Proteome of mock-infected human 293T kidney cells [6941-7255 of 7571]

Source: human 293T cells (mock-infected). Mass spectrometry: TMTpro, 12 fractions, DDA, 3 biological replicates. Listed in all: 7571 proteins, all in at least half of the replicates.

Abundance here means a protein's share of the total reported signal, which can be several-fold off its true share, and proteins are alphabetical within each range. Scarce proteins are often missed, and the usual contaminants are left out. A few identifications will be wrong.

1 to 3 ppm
  ACOX2
  AMD1
  APBA2
  APBB2
  ARHGEF16
  ATF6B
  ATG13
  ATP1A3
  AZI2
  BRWD1
  BTBD1
  C7orf25
  CABLES1
  CBX6
  CCDC106
  CD302
  CDT1
  CENPL
  CES1
  CLCN5
  CNNM2
  CRTC1
  CTBS
  CYLD
  DES
  EHBP1L1
  EPHB2
  FBXL4
  FBXW11
  FBXW9
  FUT11
  GFPT2
  GNAZ
  GPN3
  GSDMD
  GSDME
  HABP4
  IRS1
  KALRN
  KSR1
  LAMA1
  LGALS8
  MAST4
  MBD2
  MEAK7
  MED30
  N4BP3
  NAGS
  NCR3LG1
  NEIL3
  NUAK1
  PCGF2
  PDLIM2
  PFKFB3
  PIK3R3
  PKP3
  PLPP3
  PLXNA2
  POLR1H
  POMP
  PPP1R16A
  PRKAB2
  PSEN2
  RAB3IL1
  RGS12
  ROR1
  S100A14
  SARM1
  SDC4
  SDCCAG8
  SH3RF1
  SLC25A51
  SLC9A6
  SNX19
  ST3GAL1
  STK38L
  SYT7
  TBL1X
  TFDP1
  TNFAIP1
  TNFRSF21
  TNKS
  TOPORS
  TOR2A
  TRAPPC14
  TRIM39
  TRPC4AP
  TTL
  UBE2L6
  UBOX5
  USP12
  WDR24
  WDR25
  ZFP62
  ZKSCAN1
  ZNF33A
  ZNF624
  ZNF70

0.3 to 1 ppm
  ADAMTS1
  ADCK1
  AGMO
  ALDH1A3
  ALDOB
  ALG12
  ALPP
  ANKRD44
  AP1M2
  APBA3
  APPBP2
  ARFGEF3
  B9D1
  BBS1
  BCL7B
  BHMT2
  BLTP1
  BRDT
  C1orf21
  C1RL
  CA5A
  CAMKV
  CASP4
  CCP110
  CDIN1
  CDK17
  CDK8
  CEP170B
  CFAP410
  CHD9
  CHST12
  CLCN6
  CLK4
  CLMN
  CLSTN3
  CNST
  CPAP
  CPN1
  CREB3L3
  CRTC2
  CSMD3
  CSNK1G3
  CTSF
  CYB5R4
  DAB2IP
  DCAF12
  DCBLD2
  DCDC2
  DDX11L8
  DENND1A
  DENND5B
  DEPDC1B
  DNAJC6
  DOK1
  DOP1B
  DTWD2
  DVL1P1
  EDEM2
  EFNB2
  EFR3B
  ELOVL6
  ESPNL
  ESRRA
  EZH1
  FAM171A1
  FBXL15
  FBXO6
  FOXA2
  FRMD4B
  FURIN
  GAS2L3
  GLB1L2
  GLTPD2
  HDAC8
  HIGD1A
  IFI35
  IFIT1
  IL6ST
  INO80B
  IRAG2
  ITPKC
  KAT14
  KBTBD11
  KCTD1
  KCTD20
  KHK
  KIAA0586
  KLHL20
  KLHL8
  LAMA4
  LCORL
  LEF1
  LGALS2
  LIMCH1
  LRFN3
  LRP8
  LRRC28
  LTO1
  MAN2C1
  MAPKAP1
  MARCHF7
  MARK4
  MB21D2
  MCFD2
  MEIS1
  MEIS2
  MLLT11
  MMAA
  MPHOSPH9
  MTMR4
  MYRF
  NAB1
  NAPRT
  NCKAP5L
  NCOA7
  NET1
  NHSL1
  NIN
  NOTCH1
  NPR2
  OGDHL
  OMA1
  ORMDL3
  PALB2
  PATJ
  PBX2
  PCDHB3
  PCGF5
  PDE4D
  PELI1
  PGS1
  PHC3
  PIEZO1
  PIGQ
  PLEKHA6
  PLSCR3
  PLTP
  PNPLA8
  POC1A
  POLR2D
  PPP1R13L
  PRKCQ
  PROSER1
  PRR11
  PRR5
  PRTG
  PSMG4
  PTAR1
  PTP4A1
  PTPN6
  PTPRM
  RAB11FIP2
  RAB25
  RAB38
  RAB3IP
  RAD51B
  RASA3
  REXO1
  RIPK2
  RNF139
  RTKN2
  RUNX1
  SBF2
  SCLT1
  SDSL
  SEPTIN5
  SESN2
  SESN3
  SHB
  SHROOM1
  SLC41A3
  SLC6A11
  SLC9B2
  SMOC1
  SNAP47
  SOX13
  SP2
  SP4
  SPIRE1
  ST3GAL6
  STEAP3
  TBCEL
  TCAIM
  TCEAL3
  TEAD3
  TECPR2
  TFDP2
  THUMPD2
  TIMM10B
  TLCD1
  TMC6
  TMEM87B
  TMEM98
  TNFRSF10D
  TPRN
  TRIM3
  TYK2
  USP25
  VPS37C
  WDFY3
  WDSUB1
  WHAMM
  XYLT2
  ZFYVE27
  ZFYVE9
  ZIC2
  ZIC5
  ZNF131
  ZNF174
  ZNF347
  ZNF507
  ZNF552
  ZNF608
  ZNF823
  ZNRF2
  ZSCAN2
  ZSWIM8